Title: CTHT_0064110 (Proteasome subunit alpha type) in Chaetomium thermophilum

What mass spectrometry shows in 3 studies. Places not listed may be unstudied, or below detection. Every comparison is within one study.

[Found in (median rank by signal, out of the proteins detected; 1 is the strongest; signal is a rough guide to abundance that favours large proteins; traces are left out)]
cultured cells | rank 910 of 5000 (1 study)
mycelium | rank 800 of 3700 (1 study)

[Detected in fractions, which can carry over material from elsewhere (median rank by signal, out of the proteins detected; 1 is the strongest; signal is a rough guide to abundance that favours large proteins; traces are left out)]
cultured cells, high-molecular-weight SEC fractions | rank 160 of 3000 (1 study)